## Proteome of human iPSC-derived cortical neurons transduced with a control luciferase shRNA (rows 1–462 of 4628)

Human induced pluripotent stem cells were differentiated through neural rosettes and neural stem cells into cortical neurons. These cultures were transduced with a lentivirus expressing a short hairpin RNA against luciferase, which has no human target, and so serve as the control for shRNA-mediated huntingtin lowering. Whole-cell protein extracts were digested and measured by label-free mass spectrometry, with abundance estimated from spectral counts.

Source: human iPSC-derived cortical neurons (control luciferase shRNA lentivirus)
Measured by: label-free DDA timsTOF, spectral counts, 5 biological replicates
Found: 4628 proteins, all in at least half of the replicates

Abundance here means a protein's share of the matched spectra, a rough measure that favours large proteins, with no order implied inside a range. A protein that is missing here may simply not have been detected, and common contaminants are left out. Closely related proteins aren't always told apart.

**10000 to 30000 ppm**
TUBA1A

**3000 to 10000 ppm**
ACTB
ANK2
ATP1A3
CLTC
CRMP1
DPYSL2
DPYSL3
DYNC1H1
GAPDH
HSP90AA1
HSPD1
INA
MACF1
MAP1B
MAP2
MYH10
NCAM1
PKM
SPTAN1
SPTBN1
TUBB

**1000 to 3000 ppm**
AARS1
ACLY
ACO2
AKAP12
ALDOA
AMPH
AP2B1
ATP2B1
ATP5F1A
ATP5F1B
ATP6V0A1
ATP6V1A
ATP6V1B2
CADPS
CALR
CAND1
CANX
CCT2
CCT3
CCT4
CCT5
CCT7
CCT8
CFL1
CKAP5
CKB
CNTN1
CTNNA2
DBN1
DCLK1
DCTN1
DHX9
DMXL2
DNM1
DPYSL4
DPYSL5
DST
EEF2
ENO1
ENO2
EPB41L1
EPRS1
FASN
FSCN1
GARS1
GDI1
GDI2
HK1
HNRNPA1
HNRNPA2B1
HNRNPK
HNRNPR
HSP90AB1
HSP90B1
HSPA4
HSPA5
HSPA8
HSPH1
HUWE1
HYOU1
KIF21A
KIF5C
L1CAM
LRP1
LRPPRC
MAP1A
MAP6
MYH9
MYO18A
MYO5A
NEFL
NEFM
NPEPPS
NSF
OPA1
PCLO
PDIA3
PDIA4
PGAM1
PGD
PGK1
PLXNA1
PRKAR2B
PRKDC
PSMD1
PSMD2
PYGB
RAB1A
RTN4
SFPQ
STXBP1
SYN1
SYP
SYT1
TCP1
TP53BP1
TRIO
TUBB2A
TUBB3
TUFM
UBA1
UBR4
UGGT1
VAT1
VAT1L
VCP
VDAC1
VDAC2
VIM
YWHAZ

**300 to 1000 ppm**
AAK1
ABAT
ACACA
ACOT7
ACTC1
ACTN1
ACTN4
ACTR1A
ACTR3
ADD1
ADD2
AFDN
AGPS
ALCAM
ALDOC
ANK3
ANKFY1
ANXA2
ANXA5
ANXA6
AP1G1
AP1M1
AP2A1
AP2A2
AP2M1
AP3B2
AP3D1
APMAP
ARF4
ARHGAP35
ARPC1A
ARPC2
ATIC
ATP1A1
ATP1B1
ATP2A2
ATP6V0C
ATP6V1C1
ATP6V1E1
ATP8A1
BASP1
CACNA2D1
CAMK2B
CAMKV
CAP1
CAPZB
CARS1
CASK
CCDC88A
CCT6A
CDC42BPB
CEP170
CHD4
CKAP4
CKMT1A
CLASP1
CLASP2
CLIP2
CNDP2
COPA
COPB1
COPB2
CSE1L
CSNK2A1
CTNNB1
CTTN
CUL3
CUL4B
CXADR
CYB5R3
CYFIP2
DCX
DDB1
DDX1
DDX17
DDX39B
DDX6
DIP2B
DIP2C
DLD
DNAJC13
DNM1L
DNM3
DOCK7
DPP3
DYNC1I2
DYNC1LI1
EEA1
EEF1A1
EEF1G
EFTUD2
EHD1
EIF3A
EIF3B
EIF4A1
EIF4A2
EIF4G2
EPHB2
ERC1
FABP7
FARP1
FARSB
FH
FKBP4
FSD1
GANAB
GAP43
GDAP1L1
GDPD1
GLOD4
GLS
GLUD1
GNAI2
GNAO1
GNB1
GOLGA3
GOT1
GOT2
GPHN
GPI
GRIA2
GRIPAP1
GSTP1
H2AZ1
H4C1
HADHA
HDLBP
HECTD4
HMGB1
HNRNPA3
HNRNPD
HNRNPH2
HNRNPL
HNRNPM
HNRNPU
HNRNPUL2
HSD17B4
HSDL1
HSPA1A
HSPA4L
HSPA9
IARS1
IDH1
IDH2
ILF2
ILF3
IMMT
IPO9
ITSN1
KIDINS220
KIF1A
KIF21B
KIF2A
KIF5B
KLC1
KPNB1
KTN1
LARP1
LARS1
LDHB
LETM1
LMNB1
LMNB2
LONP1
LSS
LTA4H
MADD
MAP4
MAPK1
MAPT
MARCKS
MARS1
MATR3
MDH1
MDH2
ME2
MIA3
MSN
MTCL3
MTHFD1
NARS1
NAV1
NBEA
NCAM2
NCKAP1
NCL
NDUFS1
NECAB2
NEDD4L
NEO1
NFASC
NNT
NONO
NPM1
NRP1
NRXN1
NRXN2
NUMA1
OGDH
OLA1
OXCT1
P4HB
PABPC1
PAFAH1B1
PAK3
PCCA
PCYOX1
PDHB
PEBP1
PFKM
PFKP
PGM2L1
PHB2
PLCB1
PLEC
PLXNA4
PLXNB2
PLXNC1
POR
PPA1
PPFIA2
PPFIA3
PPIA
PPP2R1A
PRDX2
PREP
PREPL
PRKACA
PRKAR1A
PRKAR2A
PRPF8
PSIP1
PSMA1
PSMA6
PSMC1
PSMC2
PSMC3
PSMC4
PSMC5
PSMD11
PSMD12
PSMD3
PSPC1
PTPRS
RAB11B
RAB14
RAB2A
RAB3C
RAB3GAP2
RAB7A
RARS1
ROBO1
RPN1
RPS3
RTCB
RTN1
RUFY3
RUVBL1
RUVBL2
SARS1
SBF1
SCRN1
SDK2
SEPTIN11
SEPTIN7
SF3B1
SFXN1
SFXN3
SLC25A12
SLC25A13
SLC25A3
SLC3A2
SNAP91
SND1
SNRNP200
SPTBN2
SRCIN1
SRGAP3
SRSF1
SSB
STIP1
STRAP
STX1B
SUCLA2
SUGP2
SV2A
SYNCRIP
SYNE1
SYNJ1
TARS1
TENM4
TFRC
TKT
TLN2
TOMM70
TOP2B
TPI1
TPR
TRAP1
TRIM2
TRIM28
TUBB4A
TUBB4B
UBA2
UCHL1
UQCRC2
USO1
USP14
USP47
USP5
USP7
USP9X
VARS1
VCL
VPS35
VWA5A
WDR1
WDR44
XPNPEP1
XPO1
XPR1
XRCC5
XRCC6
YARS1
YBX1
YWHAB
YWHAE
YWHAG
YWHAH
YWHAQ

Cytoskeletal and axon-growth proteins are among the most abundant, including tubulins, actin, the collapsin response mediator proteins (DPYSL2, DPYSL3, CRMP1), MAP1B, MAP2 and alpha-internexin. This pattern fits young, still-maturing neurons. The neuron-specific Na/K-ATPase subunit ATP1A3, gamma-enolase (ENO2) and the synaptic protein STXBP1 are also well represented. Values are each protein's share of total spectral counts, not absolute amounts, and the five replicates all derive from one iPSC line.